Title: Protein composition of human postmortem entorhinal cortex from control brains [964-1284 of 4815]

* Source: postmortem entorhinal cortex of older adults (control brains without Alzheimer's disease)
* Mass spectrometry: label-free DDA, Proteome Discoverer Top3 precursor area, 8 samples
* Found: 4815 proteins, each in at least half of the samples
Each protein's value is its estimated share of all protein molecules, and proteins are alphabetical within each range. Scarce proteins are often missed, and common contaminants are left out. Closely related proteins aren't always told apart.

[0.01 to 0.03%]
Alpha-2-macroglobulin (A2M); L-aminoadipate-semialdehyde dehydrogenase-phosphopantetheinyl transferase (AASDHPPT); Palmitoyl-protein thioesterase ABHD10, mitochondrial (ABHD10); Abl interactor 2 (ABI2); 3-ketoacyl-CoA thiolase, peroxisomal (ACAA1); Very long-chain specific acyl-CoA dehydrogenase, mitochondrial (ACADVL); Acyl-coenzyme A thioesterase 1 (ACOT1); Acetyl-coenzyme A synthetase 2-like, mitochondrial (ACSS1); Actin-related protein 10 (ACTR10); Afadin (AFDN); Adenosylhomocysteinase 3 (AHCYL2); Neuroblast differentiation-associated protein AHNAK (AHNAK); Apoptosis-inducing factor 1, mitochondrial (AIFM1); Aldehyde dehydrogenase 1A1 (ALDH1A1); APC membrane recruitment protein 2 (AMER2).
Rabankyrin-5 (ANKFY1); Ankyrin repeat domain-containing protein 24 (ANKRD24); Annexin A1 (ANXA1); AP-1 complex subunit mu-1 (AP1M1); AP-2 complex subunit alpha-2 (AP2A2); DNA repair nuclease/redox regulator APEX1 (APEX1); Amyloid beta precursor like protein 1 (APLP1); MICOS complex subunit MIC26 (APOO); Adenine phosphoribosyltransferase (APRT); ADP-ribosylation factor GTPase-activating protein 2 (ARFGAP2); Brefeldin A-inhibited guanine nucleotide-exchange protein 3 (ARFGEF3); ADP-ribosylation factor-like protein 6-interacting protein 1 (ARL6IP1); Armadillo repeat-containing protein 1 (ARMC1); Acid ceramidase (ASAH1); Caytaxin (ATCAY).
V-type proton ATPase 116 kDa subunit a 1 (ATP6V0A1); Large proline-rich protein BAG6 (BAG6); D-beta-hydroxybutyrate dehydrogenase, mitochondrial (BDH1); Seipin (BSCL2); Butyrophilin subfamily 3 member A3 (BTN3A3); Carbonic anhydrase 1 (CA1); Carbonic anhydrase 14 (CA14); Calcium/calmodulin-dependent protein kinase type 1D (CAMK1D); Calmodulin-regulated spectrin-associated protein 3 (CAMSAP3); Catalase (CAT); Coiled-coil domain-containing protein 177 (CCDC177); Coiled-coil domain-containing protein 6 (CCDC6); Cyclin-Y (CCNY); Cadherin-2 (CDH2); Neural cell adhesion molecule L1-like protein (CHL1).
Charged multivesicular body protein 5 (CHMP5); Charged multivesicular body protein 6 (CHMP6); Collagen alpha-2(IV) chain (COL4A2); Catechol O-methyltransferase (COMT); Carboxypeptidase E (CPE); Cleavage and polyadenylation specificity factor subunit 6 (CPSF6); Carnitine O-palmitoyltransferase 2, mitochondrial (CPT2); Carnitine O-acetyltransferase (CRAT); Adapter molecule crk (CRK); Crk-like protein (CRKL); Cytoplasmic FMR1-interacting protein 1 (CYFIP1); Dynactin subunit 4 (DCTN4); 2,4-dienoyl-CoA reductase [(3E)-enoyl-CoA-producing], mitochondrial (DECR1); Disco-interacting protein 2 homolog B (DIP2B); GTP-binding protein Di-Ras2 (DIRAS2).
DnaJ homolog subfamily A member 2 (DNAJA2); DnaJ homolog subfamily B member 4 (DNAJB4); Dynamin-1 (DNM1); Dual specificity protein phosphatase 3 (DUSP3); Cytoplasmic dynein 1 intermediate chain 1 (DYNC1I1); Eukaryotic translation initiation factor 2 subunit 1 (EIF2S1); Eukaryotic translation initiation factor 3 subunit B (EIF3B); Eukaryotic translation initiation factor 3 subunit C (EIF3C); Elongator complex protein 1 (ELP1); Endonuclease domain-containing 1 protein (ENDOD1); Glycerophosphocholine cholinephosphodiesterase ENPP6 (ENPP6); Mammalian ependymin-related protein 1 (EPDR1); ERC protein 2 (ERC2); Endoplasmic reticulum resident protein 44 (ERP44); Extended synaptotagmin-2 (ESYT2).
Exocyst complex component 3 (EXOC3); Exocyst complex component 4 (EXOC4); Protein FAM171B (FAM171B); F-box only protein 41 (FBXO41); Ferrochelatase, mitochondrial (FECH); Fibrinogen gamma chain (FGG); Tyrosine-protein kinase Fyn (FYN); Gamma-aminobutyric acid receptor-associated protein-like 1 (GABARAPL1); Gamma-aminobutyric acid receptor subunit beta-3 (GABRB3); Galactokinase (GALK1); GTPase-activating protein and VPS9 domain-containing protein 1 (GAPVD1); Trifunctional purine biosynthetic protein adenosine-3 (GART); Glycine amidinotransferase, mitochondrial (GATM); Glutamate--cysteine ligase catalytic subunit (GCLC); Gap junction alpha-1 protein (GJA1).
Golgi-associated plant pathogenesis-related protein 1 (GLIPR2); Guanine nucleotide-binding protein G(i) subunit alpha-2 (GNAI2); Metabotropic glycine receptor (GPR158); Glycogen synthase kinase-3 alpha (GSK3A); Glutathione reductase, mitochondrial (GSR); Guanylate kinase (GUK1); Histone H3.3 (H3-3A); Histidine--tRNA ligase, cytoplasmic (HARS1); Haloacid dehalogenase-like hydrolase domain-containing protein 3 (HDHD3); Vigilin (HDLBP); Huntingtin-interacting protein 1-related protein (HIP1R); Heterogeneous nuclear ribonucleoprotein D-like (HNRNPDL); Heterogeneous nuclear ribonucleoprotein H2 (HNRNPH2); Heterogeneous nuclear ribonucleoprotein L (HNRNPL); Heterogeneous nuclear ribonucleoprotein R (HNRNPR).
Homer protein homolog 1 (HOMER1); Very-long-chain 3-oxoacyl-CoA reductase (HSD17B12); Isoleucine--tRNA ligase, cytoplasmic (IARS1); Immunoglobulin heavy constant alpha 1 (IGHA1); Interleukin enhancer-binding factor 3 (ILF3); Inverted formin-2 (INF2); Importin-7 (IPO7); Importin-9 (IPO9); Immunity-related GTPase family Q protein (IRGQ); Isovaleryl-CoA dehydrogenase, mitochondrial (IVD); Potassium voltage-gated channel subfamily KQT member 2 (KCNQ2); BTB/POZ domain-containing protein KCTD12 (KCTD12); BTB/POZ domain-containing protein KCTD16 (KCTD16); Alpha-ketoglutarate dehydrogenase component 4 (KGD4); Sickle tail protein homolog (KIAA1217).
Kinesin-1 heavy chain (KIF5B); La-related protein 1 (LARP1); Leucine--tRNA ligase, cytoplasmic (LARS1); LIM domain-binding protein 3 (LDB3); Galectin-3 (LGALS3); Phospholysine phosphohistidine inorganic pyrophosphate phosphatase (LHPP); LIM and calponin homology domains-containing protein 1 (LIMCH1); Protein lin-7 homolog A (LIN7A); Leucine-rich repeat and immunoglobulin-like domain-containing nogo receptor-interacting protein 1 (LINGO1); Lipase maturation factor 2 (LMF2); LIM domain only protein 7 (LMO7); ADP-ribose glycohydrolase MACROD1 (MACROD1); Myelin-associated glycoprotein (MAG); Dual specificity mitogen-activated protein kinase kinase 1 (MAP2K1); Dual specificity mitogen-activated protein kinase kinase 4 (MAP2K4).
C-Jun-amino-terminal kinase-interacting protein 3 (MAPK8IP3); Microtubule-associated protein tau (MAPT); NADP-dependent malic enzyme (ME1); Enoyl-[acyl-carrier-protein] reductase, mitochondrial (MECR); Mitochondrial fission factor (MFF); MICOS complex subunit MIC13 (MICOS13); Mitochondrial pyruvate carrier 2 (MPC2); Serine/threonine-protein kinase mTOR (MTOR); Myosin regulatory light chain 12A (MYL12A); Unconventional myosin-VI (MYO6); N-acetyl-D-glucosamine kinase (NAGK); Alpha-soluble NSF attachment protein (NAPA); Protein NDRG1 (NDRG1); NADH dehydrogenase [ubiquinone] 1 alpha subcomplex subunit 6 (NDUFA6); NADH dehydrogenase [ubiquinone] 1 beta subcomplex subunit 6 (NDUFB6).
N-terminal EF-hand calcium-binding protein 2 (NECAB2); Adaptin ear-binding coat-associated protein 1 (NECAP1); Serine/threonine-protein kinase Nek7 (NEK7); Cysteine desulfurase (NFS1); Omega-amidase NIT2 (NIT2); Neurexin-1 (NRXN1); 5'-nucleotidase domain-containing protein 3 (NT5DC3); Nucleobindin-1 (NUCB1); Nuclear migration protein nudC (NUDC); Nuclear mitotic apparatus protein 1 (NUMA1); Inositol polyphosphate 5-phosphatase OCRL (OCRL); Protein O-GlcNAcase (OGA); Obg-like ATPase 1 (OLA1); Optic atrophy 3 protein (OPA3); Optineurin (OPTN).
Serine/threonine-protein kinase PAK 1 (PAK1); Poly [ADP-ribose] polymerase 1 (PARP1); Propionyl-CoA carboxylase beta chain, mitochondrial (PCCB); Prenylcysteine oxidase 1 (PCYOX1); 28 kDa heat- and acid-stable phosphoprotein (PDAP1); Protein disulfide-isomerase A4 (PDIA4); Astrocytic phosphoprotein PEA-15 (PEA15); Phosphoglycerate mutase 2 (PGAM2); Serine/threonine-protein phosphatase PGAM5, mitochondrial (PGAM5); 6-phosphogluconate dehydrogenase, decarboxylating (PGD); Glycerol-3-phosphate phosphatase (PGP); Phosphatidylinositol-binding clathrin assembly protein (PICALM); Phosphatidylinositol 5-phosphate 4-kinase type-2 gamma (PIP4K2C); Phosphatidylinositol 4-phosphate 5-kinase type-1 gamma (PIP5K1C); 1-phosphatidylinositol 4,5-bisphosphate phosphodiesterase delta-1 (PLCD1).
1-phosphatidylinositol 4,5-bisphosphate phosphodiesterase delta-3 (PLCD3); 5'-3' exonuclease PLD3 (PLD3); Pyridoxal phosphate homeostasis protein (PLPBP); NADPH--cytochrome P450 reductase (POR); Peptidyl-prolyl cis-trans isomerase F, mitochondrial (PPIF); Protein phosphatase 1A (PPM1A); Protein phosphatase 1 regulatory subunit 1B (PPP1R1B); Prolyl endopeptidase-like (PREPL); Protein kinase C epsilon type (PRKCE); Proline-rich transmembrane protein 3 (PRRT3); Proteasome subunit alpha type-3 (PSMA3); Proteasome subunit beta type-1 (PSMB1); 26S proteasome regulatory subunit 4 (PSMC1); 26S proteasome regulatory subunit 6A (PSMC3); 26S proteasome non-ATPase regulatory subunit 11 (PSMD11).
26S proteasome non-ATPase regulatory subunit 7 (PSMD7); Prostaglandin-H2 D-isomerase (PTGDS); Prostaglandin E synthase 2 (PTGES2); Receptor-type tyrosine-protein phosphatase N2 (PTPRN2); Transcriptional regulator protein Pur-beta (PURB); Rab11 family-interacting protein 5 (RAB11FIP5); Ras-related protein Rab-21 (RAB21); Rab3 GTPase-activating protein non-catalytic subunit (RAB3GAP2); Ras-related protein Rab-5A (RAB5A); Ras-related protein Rab-6B (RAB6B); Ras-related protein Rab-8B (RAB8B); Rab GTPase-binding effector protein 1 (RABEP1); Rap1 GTPase-activating protein 1 (RAP1GAP); RAB11-binding protein RELCH (RELCH); Regulator of G-protein signaling 6 (RGS6).
Rho-related GTP-binding protein RhoG (RHOG); Large ribosomal subunit protein uL13 (RPL13A); Large ribosomal subunit protein uL14 (RPL23); Large ribosomal subunit protein eL28 (RPL28); Large ribosomal subunit protein uL4 (RPL4); Small ribosomal subunit protein uS17 (RPS11); Small ribosomal subunit protein eS21 (RPS21); Small ribosomal subunit protein eS24 (RPS24); Small ribosomal subunit protein eS6 (RPS6); Small ribosomal subunit protein eS8 (RPS8); RNA-splicing ligase RtcB homolog (RTCB); RNA transcription, translation and transport factor protein (RTRAF); Phosphatidylinositol-3-phosphatase SAC1 (SACM1L); Serine--tRNA ligase, mitochondrial (SARS2); Secretory carrier-associated membrane protein 1 (SCAMP1).
Lysosome membrane protein 2 (SCARB2); Saccharopine dehydrogenase-like oxidoreductase (SCCPDH); Sodium channel protein type 2 subunit alpha (SCN2A); Sodium channel regulatory subunit beta-2 (SCN2B); Protein transport protein Sec31A (SEC31A); SH3-containing GRB2-like protein 3-interacting protein 1 (SGIP1); Endophilin-B1 (SH3GLB1); Protein Shroom3 (SHROOM3); Shootin-1 (SHTN1); Neutral amino acid transporter A (SLC1A4); Mitochondrial adenyl nucleotide antiporter SLC25A25 (SLC25A25); Mitochondrial outer membrane protein SLC25A46 (SLC25A46); Sodium-dependent neutral amino acid transporter SLC6A17 (SLC6A17); STE20-like serine/threonine-protein kinase (SLK); Stromal membrane-associated protein 1 (SMAP1).
Stromal membrane-associated protein 2 (SMAP2); Syntaphilin (SNPH); Sorting nexin-27 (SNX27); Sorbin and SH3 domain-containing protein 2 (SORBS2); SPARC-like protein 1 (SPARCL1); Osteopontin (SPP1); Spectrin alpha chain, erythrocytic 1 (SPTA1); Serine/arginine-rich splicing factor 2 (SRSF2); Serine/threonine-protein kinase 32C (STK32C); Stomatin (STOM); Stomatin-like protein 2, mitochondrial (STOML2); Syntaxin-12 (STX12); Succinate--CoA ligase [ADP/GDP-forming] subunit alpha, mitochondrial (SUCLG1); Synaptogyrin-1 (SYNGR1); Transgelin-2 (TAGLN2).
Protein TANC2 (TANC2); TBC1 domain family member 10B (TBC1D10B); TBC1 domain family member 17 (TBC1D17); Very-long-chain enoyl-CoA reductase (TECR); Thimet oligopeptidase (THOP1); Transmembrane protein 126A (TMEM126A); Transmembrane protein 65 (TMEM65); Mitochondrial import receptor subunit TOM20 homolog (TOMM20); Tumor protein D54 (TPD52L2); Tripartite motif-containing protein 2 (TRIM2); Transcription intermediary factor 1-beta (TRIM28); Thiosulfate sulfurtransferase (TST); Tetratricopeptide repeat protein 7B (TTC7B); Thioredoxin-like protein 1 (TXNL1); Thioredoxin reductase 1, cytoplasmic (TXNRD1).
Ubiquitin-conjugating enzyme E2 D3 (UBE2D3); Ubiquitin-conjugating enzyme E2 variant 2 (UBE2V2); Ubiquitin carboxyl-terminal hydrolase 7 (USP7); Intermembrane lipid transfer protein VPS13C (VPS13C); Vacuolar protein sorting-associated protein 18 homolog (VPS18); Vacuolar protein sorting-associated protein 45 (VPS45); Tryptophan--tRNA ligase, cytoplasmic (WARS1); WD repeat-containing protein 13 (WDR13); Serine/threonine-protein kinase WNK2 (WNK2); Tyrosine--tRNA ligase, cytoplasmic (YARS1); Zinc finger C2HC domain-containing protein 1A (ZC2HC1A).

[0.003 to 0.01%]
Actin-binding LIM protein 1 (ABLIM1); Medium-chain specific acyl-CoA dehydrogenase, mitochondrial (ACADM); Acidic leucine-rich nuclear phosphoprotein 32 family member A (ANP32A); Amyloid-beta precursor protein (APP); Rho GTPase-activating protein 35 (ARHGAP35); Argininosuccinate synthase (ASS1); Lipid droplet-regulating VLDL assembly factor AUP1 (AUP1); 2-oxoisovalerate dehydrogenase subunit alpha, mitochondrial (BCKDHA); BRI3-binding protein (BRI3BP); Capping protein, Arp2/3 and myosin-I linker protein 2 (CARMIL2); Protein canopy homolog 2 (CNPY2); Bifunctional coenzyme A synthase (COASY); Collagen alpha-1(IV) chain (COL4A1); Coatomer subunit beta' (COPB2); Carnitine O-palmitoyltransferase 1, liver isoform (CPT1A); Cullin-2 (CUL2); Disheveled-associated activator of morphogenesis 2 (DAAM2); Enolase-phosphatase E1 (ENOPH1); Glycerol-3-phosphate dehydrogenase 1-like protein (GPD1L); Beta-adrenergic receptor kinase 1 (GRK2); Galectin-related protein (LGALSL); Methylcrotonoyl-CoA carboxylase subunit alpha, mitochondrial (MCCC1); NAD-dependent malic enzyme, mitochondrial (ME2); Mitochondrial carrier homolog 1 (MTCH1); BOS complex subunit NCLN (NCLN); Nebulette (NEBL); 1-phosphatidylinositol 4,5-bisphosphate phosphodiesterase gamma-1 (PLCG1); Inactive phospholipase C-like protein 1 (PLCL1).
Receptor-type tyrosine-protein phosphatase alpha (PTPRA); Ras-related protein Rab-3C (RAB3C); Protein rogdi homolog (ROGDI); Large ribosomal subunit protein eL22 (RPL22); Large ribosomal subunit protein eL37 (RPL37); Secretory carrier-associated membrane protein 3 (SCAMP3); Protein SET (SET); Serine hydroxymethyltransferase, mitochondrial (SHMT2); Solute carrier family 12 member 2 (SLC12A2); Proton-coupled zinc antiporter SLC30A9, mitochondrial (SLC30A9); Thiol S-methyltransferase TMT1A (TMT1A); Vacuolar protein sorting-associated protein 51 homolog (VPS51).